## Mus musculus Oxnad1, Oxidoreductase NAD-binding domain-containing protein 1 [Q8VE38]

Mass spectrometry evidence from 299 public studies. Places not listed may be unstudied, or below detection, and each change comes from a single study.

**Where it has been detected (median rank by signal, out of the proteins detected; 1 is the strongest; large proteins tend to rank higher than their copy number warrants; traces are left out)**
* left ventricle: no. 830 of 4700 (6 studies, 530 to 1200)
* heart left ventricle: no. 740 of 2900 (7 studies, 440 to 840)
* diaphragm: no. 1100 of 6100 (1 study)
* right ventricle: no. 1000 of 4800 (4 studies, 690 to 1300)
* gastrocnemius muscle: no. 1000 of 4100 (3 studies, 370 to 2400)
* cardiomyocytes: no. 650 of 1600 (4 studies, 520 to 910)
* brown adipose tissue: no. 1000 of 3800 (12 studies, middle half 860 to 1300)
* heart: no. 1100 of 3700 (32 studies, middle half 820 to 1300)
* left atrium: no. 1400 of 5300 (2 studies, 1200 to 1600)
* right atrium: no. 1400 of 5500 (2 studies, 1200 to 1700)
* gastric epithelial cells: no. 1300 of 4400 (1 study)
* adipose tissue: no. 1600 of 6500 (1 study)
* primary neurons: no. 1900 of 9200 (1 study)
* hepatocytes: no. 1600 of 6600 (3 studies, 1100 to 2100)
* skeletal muscle fibers: no. 910 of 1800 (1 study)
* heart infarct border zone: no. 1200 of 2900 (1 study)
* soleus muscle: no. 1600 of 4800 (5 studies, 1500 to 2300)
* colon epithelial cells: no. 2000 of 6800 (3 studies, 1300 to 2600)
* N9 microglia: no. 1900 of 6300 (1 study)
* GT1-7 cells: no. 1500 of 3700 (1 study)
* quadriceps muscle: no. 1600 of 4200 (2 studies, 990 to 2200)
* astrocytes: no. 2100 of 6800 (2 studies, 1900 to 2300)
* kidney: no. 1800 of 5200 (22 studies, middle half 1600 to 2500)
* Th17 cells: no. 2000 of 6000 (1 study)
* colon epithelium (Mus musculus with Citrobacter rodentium): no. 2000 of 6300 (1 study)
* kidney tubules: no. 2100 of 6100 (2 studies, 1900 to 2200)
* intestinal epithelial cells: no. 2300 of 7300 (1 study)
* muscle: no. 1600 of 3500 (1 study)
* mini-oocytes: no. 2200 of 6000 (1 study)
* small cell lung cancer cells: no. 2400 of 5700 (1 study)
* liver: no. 2300 of 5400 (59 studies, middle half 1900 to 2700)
* brain endothelial cells: no. 2700 of 7200 (1 study)
* lung fibroblasts: no. 2700 of 7100 (1 study)
* spinal cord stem cell cultures: no. 2200 of 4900 (1 study)
* kidney medullary cells: no. 2100 of 4200 (1 study)
* KPK cells: no. 2000 of 3700 (1 study)
* NSC-34 cells: no. 2700 of 6300 (1 study)
* Y1 cells: no. 2000 of 3400 (1 study)
* Th2 cells: no. 2900 of 7200 (1 study)
* cortical astrocytes: no. 2800 of 6500 (1 study)
* KP-1 cells: no. 2100 of 3600 (1 study)
* skeletal muscle: no. 2300 of 4200 (6 studies, 1100 to 4300)
* B16-F10 cells: no. 3100 of 7400 (1 study)
* embryonic stem cells: no. 2900 of 6400 (11 studies, middle half 2600 to 3600)
* stomach: no. 3200 of 7700 (3 studies, 2600 to 4300)
* immortalized bone marrow-derived macrophages: no. 2700 of 5700 (2 studies, 2300 to 3200)
* E0771 cells: no. 2800 of 6000 (1 study)
* pancreatic islets: no. 3400 of 8500 (2 studies, 2900 to 3900)
* cortical cultures: no. 2400 of 4200 (1 study)
* AML12 cells: no. 2900 of 5800 (2 studies, 2400 to 3400)
* cerebral cortex: no. 3200 of 7000 (5 studies, 1400 to 3800)
* hematopoietic progenitor cells: no. 3100 of 6600 (1 study)
* lymph node T cells: no. 3200 of 7000 (1 study)
* small intestine: no. 3000 of 6000 (2 studies, 2600 to 3300)
* Hepa 1-6 cells: no. 3000 of 6100 (2 studies, 2800 to 3200)
* striatum: no. 3400 of 7800 (3 studies, 3200 to 3800)
* cortical cultures (Mus musculus with Human alphaherpesvirus 1): no. 2500 of 4100 (1 study)
* colon: no. 3700 of 8800 (3 studies, 1900 to 3800)
* LM3 cells: no. 3000 of 5800 (1 study)
* spinal cord neural stem cells: no. 2900 of 5400 (1 study)
* small intestine epithelium: no. 2800 of 4900 (1 study)
* nucleus accumbens: no. 2900 of 5400 (1 study)
* primary myoblasts: no. 2600 of 4100 (1 study)
* brain: no. 3300 of 6600 (21 studies, middle half 2500 to 3600)
* immortalized macrophages: no. 2800 of 4900 (1 study)
* cultured hippocampal neurons: no. 2700 of 4400 (1 study)
* CD4+ T cells: no. 3400 of 6900 (2 studies, 2600 to 4100)
* intestinal organoids: no. 3000 of 5300 (2 studies, 2200 to 3700)
* mIMCD3 cells: no. 3000 of 5400 (1 study)
* cerebellum: no. 3400 of 6700 (2 studies, 3000 to 3700)
* microglia: no. 3600 of 7400 (1 study)
* subcutaneous adipose tissue: no. 3900 of 8700 (1 study)
* full-grown oocytes: no. 2700 of 4200 (1 study)
* IMG microglial cells: no. 3700 of 7700 (2 studies, 3600 to 3800)
* MIN6 cells: no. 3900 of 8300 (1 study)
* spinal cord macrophages: no. 3900 of 8400 (1 study)
* BV-2 cells: no. 3400 of 6200 (3 studies, 3100 to 3600)
* blood progenitor cells: no. 3900 of 8300 (1 study)
* epididymal white adipose tissue: no. 3400 of 6100 (2 studies, 2500 to 4400)
* oocytes: no. 3100 of 4700 (2 studies, 2500 to 3600)
* RAW264.7 cells: no. 3400 of 5700 (2 studies, 3300 to 3400)
* hippocampal neurons: no. 4000 of 8000 (1 study)
* CD8+ T cells: no. 3900 of 7700 (4 studies, 1800 to 5300)
* visceral adipose tissue: no. 4200 of 8700 (1 study)
* BMA3.1A7 cells: no. 3400 of 5500 (1 study)
* intestine: no. 3600 of 6200 (2 studies, 2300 to 4800)
* thalamus: no. 4300 of 8800 (1 study)
* cardiac outflow tract: no. 3600 of 6200 (1 study)
* hippocampus: no. 3800 of 6600 (9 studies, middle half 2900 to 4000)
* hepatoma cells: no. 4300 of 8600 (1 study)
* subcutaneous white adipose tissue: no. 3900 of 6900 (2 studies, 3000 to 4700)
* neural retina: no. 3500 of 5300 (1 study)
* prefrontal cortex: no. 3800 of 6300 (2 studies, 3500 to 4200)
* large intestine: no. 4200 of 7300 (1 study)
* anterior presomitic mesoderm: no. 4300 of 7800 (1 study)
* posterior presomitic mesoderm: no. 4300 of 7800 (1 study)
* gastruloids: no. 3500 of 5000 (1 study)
* somites: no. 4300 of 7800 (1 study)
* spleen: no. 4500 of 8300 (5 studies, 2300 to 5000)
* cancer-associated fibroblasts: no. 3700 of 5500 (1 study)
* hypothalamus: no. 4200 of 7100 (2 studies, 4100 to 4400)
* B16 cells: no. 3800 of 5600 (1 study)
* LLC cells: no. 3800 of 5500 (1 study)
* forebrain: no. 4500 of 7600 (1 study)
* lung: no. 4100 of 6300 (3 studies, 2600 to 5500)
* embryonic fibroblasts: no. 4400 of 7200 (6 studies, 1400 to 5900)
* proximal colon: no. 4000 of 5900 (1 study)
* fibroblasts: no. 4600 of 7900 (1 study)
* bone marrow-derived macrophages: no. 4600 of 7800 (1 study)
* cortical neurons: no. 5000 of 8600 (1 study)
* kidney glomerulus: no. 5000 of 8800 (1 study)
* pancreas: no. 4700 of 7400 (2 studies, 3900 to 5500)
* thoracic aorta: no. 4900 of 7900 (1 study)
* neuroblastoma tumor: no. 5200 of 8200 (2 studies, 4000 to 6300)
* gonadal white adipocytes: no. 5000 of 7600 (1 study)
* embryo head: no. 5000 of 7400 (1 study)
* T cells: no. 5100 of 7400 (1 study)
* glomeruli: no. 6600 of 9700 (1 study)

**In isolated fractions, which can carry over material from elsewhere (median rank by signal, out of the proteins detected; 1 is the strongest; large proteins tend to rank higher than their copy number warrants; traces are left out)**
* heart left ventricle, soluble fraction: no. 300 of 3800 (1 study)
* brown adipose tissue, mitochondria: no. 440 of 4300 (1 study)
* heart, mitochondria: no. 470 of 1700 (3 studies, 370 to 660)
* heart, membranes: no. 1400 of 4900 (1 study)
* kidney, nuclear extract: no. 1900 of 7200 (1 study)

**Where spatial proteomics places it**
* mitochondrion: cortical neurons, E14TG2a cells

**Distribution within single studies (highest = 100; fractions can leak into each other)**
* right ventricle 100, left ventricle 89, right atrium 46, left atrium 41
* kidney 100, liver 75, brain 49
* kidney 100, thymus 2, spleen 1
* BV-2 cells 100, microglia 20, cultured microglia 3
* kidney 100, liver 73, brain 34
* heart 100, kidney 46, small intestine 45, stomach 40, down to lung 16
* fractions of 4T1 cells: blebbisomes 100, motile vesicles 56, 2800 g pellet 21, large extracellular vesicles 17, down to small extracellular vesicles 10

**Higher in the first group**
* voluntary wheel running vs sedentary, female mice at ZT4 — biceps femoris muscle of young mice — 1.6× (n=3)
* Clpp knockout plus Lonp1 knockdown vs control — immortalized mouse embryonic fibroblasts — quantified only in CLPP KO + LONP1 KD (n=3)
* Lonp1 siRNA knockdown vs non-targeting siRNA, both in Clpp knockout cells — immortalized mouse embryonic fibroblasts — quantified only in CLPP KO + LONP1 KD (n=3)
* 48 h of epiblast-like cell induction vs untreated — mouse embryonic stem cells (E14TG2a) differentiated towards epiblast-like cells — 1.6× (n=4)
* COX10 knockout vs wild type — gastrocnemius muscle of adult male mice — 2.1× (n=3)
* 4 weeks vs 1 week of age — kidney of C57BL/6J mice — 2.9× (n=10)
* 4 weeks vs 1 week of age — liver of C57BL/6J mice — 1.8× (n=10)
* liver-specific Lonp1 knockout vs wild type — liver of mice — 1.5× (n=3)
* p62 T352A knock-in vs p62 wild type, both with hepatocyte Atg7 knockout — cytoplasmic fraction of livers from 3-month-old C57BL/6 mice — 1.8×
* poly(I:C) (10 µg/ml, 24 h) vs untrained — macrophages differentiated in culture from mouse Hoxb8 progenitors with M-CSF — 2.2× (n=4)
* Ndufs4 knockout vs non-targeting control — allograft tumors of mouse melanoma cells grown in C57BL/6 mice — 1.4× (n=4)
* 4F mini-oocytes (day 21) vs in vivo fully grown oocytes — oocyte-like cells (mini-oocytes) induced in culture from mouse embryonic stem cells vs fully grown oocytes collected from ovaries of mice — 2.3× (n=3)
* 8F mini-oocytes (day 21) vs in vivo fully grown oocytes — oocyte-like cells (mini-oocytes) induced in culture from mouse embryonic stem cells vs fully grown oocytes collected from ovaries of mice — 2× (n=3)
* CpG vs mock — MutuDC dendritic cell line from mouse — quantified only in CpG (n=3)
* cold (5 °C) vs thermoneutral (30 °C), 3 weeks — subcutaneous white adipose tissue of male C57BL/6J mice — 3.4× (n=5)
* pathogenic Th2 (TSLP + anti-GITR) vs classical Th2 polarisation, in HDAC1 knockout cells — in vitro polarised CD4+ T cells from spleen and lymph nodes of mice — 1.3× (n=4)

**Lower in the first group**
* activated vs naive — primary B cells from mouse lymph nodes — 2.4× (n=3)
* LPS and IL-4 (24 h) vs naive — CD19+ B cells sorted from lymph nodes of adult C57BL/6 mice — 1.8× (n=3)
* Compound 27 Elovl1 inhibitor (7 days) vs vehicle — membrane fraction of bone marrow cells from INR leukemic mice co-cultured with bone marrow endothelial cells — 1.7× (n=3)
* wild-type C. rodentium-attached cells (6 dpi) vs uninfected — EpCAM+ colonic epithelial cells sorted from distal colon of C57BL/6 mice — 1.6× (n=3)
* CRM12 C. rodentium-attached cells (6 dpi) vs uninfected — EpCAM+ colonic epithelial cells sorted from distal colon of C57BL/6 mice — 1.5× (n=3)
* Usp30 knockout vs wild type, IL-2 maintained — in vitro activated cytotoxic T lymphocytes from mouse, maintained in IL-2 — 2× (n=4)
* Usp30 knockout vs wild type, both restimulated with anti-CD3 for 4.5 h — in vitro activated cytotoxic T lymphocytes from mouse, maintained in IL-2 — 1.9× (n=4)
* Usp30 knockout vs wild type, both restimulated with anti-CD3 for 4.5 h plus cycloheximide — in vitro activated cytotoxic T lymphocytes from mouse, maintained in IL-2 — 2× (n=4)
* 48 h vs 0 h — mouse embryonic stem cell-derived gastruloids — 1.6× (n=3)
* 72 h vs 0 h — mouse embryonic stem cell-derived gastruloids — 1.7× (n=3)
* 96 h vs 0 h — mouse embryonic stem cell-derived gastruloids — 2.2× (n=3)
* 120 h vs 0 h — mouse embryonic stem cell-derived gastruloids — 2.3× (n=3)
* heterozygous Chchd10 mutant knock-in vs wild type — heart tissue of mice — 1.9× (n=4)
* Oma1 knockout vs wild-type Oma1, both with cardiac Cox10 knockout — heart of young mice — 1.5× (n=5)
* Pam3CSK4 (100 ng/mL, 6 h) vs untreated — immortalized bone-marrow-derived macrophages from mice — 2.9× (n=3)
* Pam3CSK4 priming then transfected lipid IVa vs untreated — immortalized bone-marrow-derived macrophages from mice — 3.5× (n=3)
* unilateral ureteral obstruction vs sham operation — kidney of adult mice — quantified only in Sham (n=5)
* hepatocyte Tsc1 knockout with RagA GTP vs wild type — livers of adult female mice after 24 h fasting — 1.4× (n=4)
* hepatocyte-specific Atg7 knockout vs control — cytoplasmic fraction of livers from 3-month-old C57BL/6 mice — 1.9×
* bleomycin (21 days) vs PBS, in wild type — lung of adult C57BL/6J mice — 1.3× (n=3)
* 450 mOsm/l medium vs 350 mOsm/l control, both at 37 °C — quiescent primary lung fibroblasts from mice, grown to confluence in culture — 1.3× (n=2)
* 32 °C vs 37 °C, both in 350 mOsm/l medium — quiescent primary lung fibroblasts from mice, grown to confluence in culture — 1.7× (n=2)
* Pkp2 conditional knockout vs control — right ventricle of mice — 1.5× (n=5)
* HDAC1 knockout vs wild type, under classical Th2 polarisation — in vitro polarised CD4+ T cells from spleen and lymph nodes of mice — 1.3× (n=4)

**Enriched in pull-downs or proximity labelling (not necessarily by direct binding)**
* DBT antibody IP vs IgG IP, wild-type mice — anti-DBT immunoprecipitates from heart lysates of mice — quantified only in DBT IP WT (n=3)

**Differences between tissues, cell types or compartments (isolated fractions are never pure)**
* MoVes vs small EVs — extracellular vesicles from mouse 4T1 breast cancer cells — 6.1× higher (n=3)
* MoVes vs large EVs — extracellular vesicles from mouse 4T1 breast cancer cells — 3× higher (n=3)
* dorsal spinal cord vs dorsal root ganglia — Mus musculus — 3.1× higher (n=6)
* heart vs skeletal muscle mitochondria, fed — Mus musculus mitochondria — 1.7× higher (n=5)
* kidney vs brain — Mus musculus — 2× higher (n=2)
* kidney vs brain — Mus musculus — 2.9× higher (n=2)
* kidney vs liver, ZT10 — Mus musculus nuclear extract — 1.8× higher (n=3)
* left atrium vs left ventricle — heart tissue of mice — 2.2× lower (n=3)
* liver vs heart — Mus musculus mitochondria — 3.2× lower (n=5)
* lobule layer 8 vs lobule layer 1 — hepatocytes sorted by CD73 and E-cadherin from mouse liver — 2× higher (n=5)
* liver vs brain — Mus musculus — 1.5× higher (n=2)
* liver vs brain — Mus musculus — 2.1× higher (n=2)
* lung vs kidney — Mus musculus — quantified only in kidney (n=3)
* lung vs liver, ZT7 — Mus musculus nuclear extract — 3.6× lower (n=3)
* lung vs liver, ZT10 — Mus musculus nuclear extract — 4.2× lower (n=3)
* right atrium vs right ventricle — heart tissue of mice — 2.2× lower (n=3)